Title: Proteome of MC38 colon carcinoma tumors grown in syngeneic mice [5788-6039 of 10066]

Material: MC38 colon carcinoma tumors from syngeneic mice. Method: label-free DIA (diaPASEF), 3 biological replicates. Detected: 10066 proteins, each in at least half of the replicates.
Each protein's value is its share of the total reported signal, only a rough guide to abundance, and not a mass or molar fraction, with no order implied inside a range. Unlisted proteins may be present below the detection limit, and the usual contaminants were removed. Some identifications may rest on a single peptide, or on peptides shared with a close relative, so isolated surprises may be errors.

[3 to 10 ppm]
• Abhd13 – Protein ABHD13
• Actr6 – Actin-related protein 6
• Actr8 – Actin-related protein 8
• Adcy9 – Adenylate cyclase type 9
• Adipor1 – Adiponectin receptor protein 1
• Agt – Angiotensinogen
• Ak6 – Adenylate kinase isoenzyme 6
• Akirin2 – Akirin-2
• Aldh1l1 – Cytosolic 10-formyltetrahydrofolate dehydrogenase
• Ankmy2 – Ankyrin repeat and MYND domain-containing protein 2
• Ap4e1 – AP-4 complex subunit epsilon-1
• Arfrp1 – ADP-ribosylation factor-related protein 1
• Arhgap15 – Rho GTPase-activating protein 15
• Arhgap6 – Rho GTPase-activating protein 6
• Asb3 – Ankyrin repeat and SOCS box protein 3
• Asb6 – Ankyrin repeat and SOCS box protein 6
• Asf1b – Histone chaperone ASF1B
• Atg12 – Ubiquitin-like protein ATG12
• Atpsckmt – ATP synthase subunit C lysine N-methyltransferase
• Bhlhe41 – Class E basic helix-loop-helix protein 41
• Blm – RecQ-like DNA helicase BLM
• Bltp2 – Bridge-like lipid transfer protein family member 2
• Borcs6 – BLOC-1-related complex subunit 6
• Brap – BRCA1-associated protein
• Brd7 – Bromodomain-containing protein 7
• Bri3 – Membrane protein BRI3
• C4bpa – C4b-binding protein
• C5 – Complement C5
• C8a – Complement component C8 alpha chain
• Castor1 – Cytosolic arginine sensor for mTORC1 subunit 1
• Ccr5 – C-C chemokine receptor type 5
• Cd5l – CD5 antigen-like
• Cdk14 – Cyclin-dependent kinase 14
• Cdyl2 – Chromodomain Y-like protein 2
• Cep131 – Centrosomal protein of 131 kDa
• Cep89 – Centrosomal protein of 89 kDa
• Chic2 – Cysteine-rich hydrophobic domain-containing protein 2
• Clcn5 – H(+)/Cl(-) exchange transporter 5
• Cldn6 – Claudin-6
• Clec4a – C-type lectin domain family 4 member A
• Cmip – C-Maf-inducing protein
• Cwf19l2 – CWF19-like protein 2
• Cx3cr1 – CX3C chemokine receptor 1
• Cyb5r4 – Cytochrome b5 reductase 4
• Cyp7b1 – Cytochrome P450 7B1
• Ddr1 – Epithelial discoidin domain-containing receptor 1
• Dhx32 – Putative pre-mRNA-splicing factor ATP-dependent RNA helicase DHX32
• Dhx34 – Probable ATP-dependent RNA helicase DHX34
• Dhx58 – ATP-dependent RNA helicase DHX58
• Dip2a – Disco-interacting protein 2 homolog A
• Dipk1a – Divergent protein kinase domain 1A
• Dst – Dystonin
• Dusp11 – RNA/RNP complex-1-interacting phosphatase
• Dyrk1a – Dual specificity tyrosine-phosphorylation-regulated kinase 1A
• Ebag9 – Receptor-binding cancer antigen expressed on SiSo cells
• Ecd – Protein ecdysoneless homolog
• Egln3 – Prolyl hydroxylase EGLN3
• Eml2 – Echinoderm microtubule-associated protein-like 2
• Ep400 – E1A-binding protein p400
• Etfbkmt – Electron transfer flavoprotein beta subunit lysine methyltransferase
• Faah – Fatty-acid amide hydrolase 1
• Fam89b – Leucine repeat adapter protein 25
• Fbxl15 – F-box/LRR-repeat protein 15
• Ferry3 – FERRY endosomal RAB5 effector complex subunit 3
• Fgl2 – Fibroleukin
• Fibp – Acidic fibroblast growth factor intracellular-binding protein
• Fkbp14 – Peptidyl-prolyl cis-trans isomerase FKBP14
• Fktn – Ribitol-5-phosphate transferase FKTN
• Flcn – Folliculin
• Fnbp1l – Formin-binding protein 1-like
• Foxk2 – Forkhead box protein K2
• Galnt10 – Polypeptide N-acetylgalactosaminyltransferase 10
• Galt – Galactose-1-phosphate uridylyltransferase
• Get1 – Guided entry of tail-anchored proteins factor 1
• Get4 – Golgi to ER traffic protein 4 homolog
• Ggps1 – Geranylgeranyl pyrophosphate synthase
• Glipr1 – Glioma pathogenesis-related protein 1
• Gna14 – Guanine nucleotide-binding protein subunit alpha-14
• Gnpda2 – Glucosamine-6-phosphate deaminase 2
• Gpatch8 – G patch domain-containing protein 8
• Gpcpd1 – Glycerophosphocholine phosphodiesterase GPCPD1
• Gpn1 – GPN-loop GTPase 1
• Gps2 – G protein pathway suppressor 2
• Gstm3 – Glutathione S-transferase Mu 3
• Gtf2h5 – General transcription factor IIH subunit 5
• Gzma – Granzyme A
• Gzmg – Granzyme G
• H3-5 – Histone H3.3C
• Hacl1 – 2-hydroxyacyl-CoA lyase 1
• Herc2 – E3 ubiquitin-protein ligase HERC2
• Hirip3 – HIRA-interacting protein 3
• Hmcn1 – Hemicentin-1
• Hmga2 – High mobility group protein HMGI-C
• Hmgcs2 – Hydroxymethylglutaryl-CoA synthase, mitochondrial
• Hmmr – Hyaluronan mediated motility receptor
• Hnmt – Histamine N-methyltransferase
• Hps3 – BLOC-2 complex member HPS3
• Hps5 – BLOC-2 complex member HPS5
• Hycc1 – Hyccin
• Ift140 – Intraflagellar transport protein 140 homolog
• Il10rb – Interleukin-10 receptor subunit beta
• Ino80 – Chromatin-remodeling ATPase INO80
• Itga4 – Integrin alpha-4
• Jmy – Junction-mediating and -regulatory protein
• Katna1 – Katanin p60 ATPase-containing subunit A1
• Khdc4 – KH homology domain-containing protein 4
• Kif1b – Kinesin-like protein KIF1B
• Kif20a – Kinesin-like protein KIF20A
• Lama3 – Laminin subunit alpha-3
• Large1 – Xylosyl- and glucuronyltransferase LARGE1
• Lig4 – DNA ligase 4
• Lmcd1 – LIM and cysteine-rich domains protein 1
• Lrrc25 – Leucine-rich repeat-containing protein 25
• Lrrc8b – Volume-regulated anion channel subunit LRRC8B
• Lsm14a – Protein LSM14 homolog A
• Lztr1 – Leucine-zipper-like transcriptional regulator 1
• Map3k7 – Mitogen-activated protein kinase kinase kinase 7
• Mapk12 – Mitogen-activated protein kinase 12
• Marcksl1 – MARCKS-related protein
• Mark2 – Serine/threonine-protein kinase MARK2
• Med4 – Mediator of RNA polymerase II transcription subunit 4
• Mindy1 – Ubiquitin carboxyl-terminal hydrolase MINDY-1
• Mis12 – Protein MIS12 homolog
• Mms22l – Protein MMS22-like
• Mpv17 – Mitochondrial inner membrane protein Mpv17
• Mrpl51 – Large ribosomal subunit protein mL51
• Mrpl57 – Large ribosomal subunit protein mL63
• Mtmr1 – Phosphatidylinositol-3-phosphate phosphatase MTMR1
• Ncaph2 – Condensin-2 complex subunit H2
• Nepro – Nucleolus and neural progenitor protein
• Nfatc1 – Nuclear factor of activated T-cells, cytoplasmic 1
• Nfrkb – Nuclear factor related to kappa-B-binding protein
• Nkap – NF-kappa-B-activating protein
• Nme7 – Nucleoside diphosphate kinase homolog 7
• Nr3c1 – Glucocorticoid receptor
• Nrbf2 – Nuclear receptor-binding factor 2
• Nsun6 – tRNA (cytosine(72)-C(5))-methyltransferase NSUN6
• Nup42 – Nucleoporin NUP42
• Nxt1 – NTF2-related export protein 1
• Oard1 – ADP-ribose glycohydrolase OARD1
• Osbp2 – Oxysterol-binding protein 2
• P01723 – Ig lambda-1 chain V region
• P18528 – Ig heavy chain V region 6.96
• Pcnt – Pericentrin
• Pctp – Phosphatidylcholine transfer protein
• Pdcl – Phosducin-like protein
• Pet100 – Protein PET100 homolog, mitochondrial
• Pigh – Phosphatidylinositol N-acetylglucosaminyltransferase subunit H
• Pld1 – Phospholipase D1
• Plin4 – Perilipin-4
• Plp1 – Myelin proteolipid protein
• Plxnd1 – Plexin-D1
• Pole4 – DNA polymerase epsilon subunit 4
• Polr3h – DNA-directed RNA polymerase III subunit RPC8
• Pphln1 – Periphilin-1
• Ppil2 – RING-type E3 ubiquitin-protein ligase PPIL2
• Ppm1l – Protein phosphatase 1L
• Pptc7 – Protein phosphatase PTC7 homolog
• Prelid1 – PRELI domain-containing protein 1, mitochondrial
• Prepl – Prolyl endopeptidase-like
• Prkd1 – Serine/threonine-protein kinase D1
• Prrc2a – Protein PRRC2A
• Prtn3 – Myeloblastin
• Prxl2a – Peroxiredoxin-like 2A
• Ptpn21 – Tyrosine-protein phosphatase non-receptor type 21
• Ptprf – Receptor-type tyrosine-protein phosphatase F
• Pus7l – Pseudouridylate synthase PUS7L
• Pygl – Glycogen phosphorylase, liver form
• Q9CYI0 – Protein Njmu-R1
• Q9D7E4 – UPF0449 protein C19orf25 homolog
• Q9DAY5 – UPF0669 protein C6orf120 homolog
• Rab30 – Ras-related protein Rab-30
• Rbm7 – RNA-binding protein 7
• Recql – ATP-dependent DNA helicase Q1
• Reep3 – Receptor expression-enhancing protein 3
• Riok1 – Serine/threonine-protein kinase RIO1
• Rnaseh1 – Ribonuclease H1
• Rnf214 – RING finger protein 214
• Rpia – Ribose-5-phosphate isomerase
• Rrn3 – RNA polymerase I-specific transcription initiation factor RRN3
• S100a16 – Protein S100-A16
• Samd4b – Protein Smaug homolog 2
• Sash3 – SAM and SH3 domain-containing protein 3
• Senp1 – Sentrin-specific protease 1
• Serac1 – Protein SERAC1
• Shkbp1 – SH3KBP1-binding protein 1
• Sin3b – Paired amphipathic helix protein Sin3b
• Sirt1 – NAD-dependent protein deacetylase sirtuin-1
• Sirt6 – NAD-dependent protein deacylase sirtuin-6
• Ska2 – SKA complex subunit 2
• Slc29a2 – Equilibrative nucleoside transporter 2
• Slc2a6 – Solute carrier family 2, facilitated glucose transporter member 6
• Smarcd1 – SWI/SNF-related matrix-associated actin-dependent regulator of chromatin subfamily D member 1
• Smndc1 – Survival of motor neuron-related-splicing factor 30
• Snx10 – Sorting nexin-10
• Spart – Spartin
• Spi1 – Transcription factor PU.1
• Spp1 – Osteopontin
• Stard7 – StAR-related lipid transfer protein 7, mitochondrial
• Stk11ip – Serine/threonine-protein kinase 11-interacting protein
• Stk25 – Serine/threonine-protein kinase 25
• Stk39 – STE20/SPS1-related proline-alanine-rich protein kinase
• Stx2 – Syntaxin-2
• Syk – Tyrosine-protein kinase SYK
• Syne2 – Nesprin-2
• Tacc2 – Transforming acidic coiled-coil-containing protein 2
• Taf1 – Transcription initiation factor TFIID subunit 1
• Tbc1d4 – TBC1 domain family member 4
• Tceal8 – Transcription elongation factor A protein-like 8
• Tctn1 – Tectonic-1
• Tdrd6 – Tudor domain-containing protein 6
• Tdrd7 – Tudor domain-containing protein 7
• Tead4 – Transcriptional enhancer factor TEF-3
• Tent2 – Poly(A) RNA polymerase GLD2
• Tfpi – Tissue factor pathway inhibitor
• Tipin – TIMELESS-interacting protein
• Tle3 – Transducin-like enhancer protein 3
• Tlr3 – Toll-like receptor 3
• Tmem129 – E3 ubiquitin-protein ligase TM129
• Tnfaip2 – Tumor necrosis factor alpha-induced protein 2
• Tns3 – Tensin-3
• Tonsl – Tonsoku-like protein
• Topbp1 – DNA topoisomerase 2-binding protein 1
• Tpcn1 – Two pore calcium channel protein 1
• Tpx2 – Targeting protein for Xklp2
• Tsc22d4 – TSC22 domain family protein 4
• Tsen15 – tRNA-splicing endonuclease subunit Sen15
• Tsku – Tsukushi
• Ttc5 – Tetratricopeptide repeat protein 5
• Txnip – Thioredoxin-interacting protein
• Tyw5 – tRNA wybutosine-synthesizing protein 5
• Ubap2 – Ubiquitin-associated protein 2
• Ube2j2 – Ubiquitin-conjugating enzyme E2 J2
• Ube2l6 – Ubiquitin/ISG15-conjugating enzyme E2 L6
• Ubtd1 – Ubiquitin domain-containing protein 1
• Urgcp – Up-regulator of cell proliferation
• Usp25 – Ubiquitin carboxyl-terminal hydrolase 25
• Usp36 – Ubiquitin carboxyl-terminal hydrolase 36
• Uxt – Protein UXT
• Vamp4 – Vesicle-associated membrane protein 4
• Vps50 – Syndetin
• Wdfy3 – WD repeat and FYVE domain-containing protein 3
• Wdr59 – GATOR2 complex protein WDR59
• Wdr62 – WD repeat-containing protein 62
• Wdr76 – WD repeat-containing protein 76
• Wdr83 – WD repeat domain-containing protein 83
• Wwc2 – Protein WWC2
• Wwox – WW domain-containing oxidoreductase
• Wwtr1 – WW domain-containing transcription regulator protein 1
• Yipf6 – Protein YIPF6
• Znf385a – Zinc finger protein 385A
• Znhit6 – Box C/D snoRNA protein 1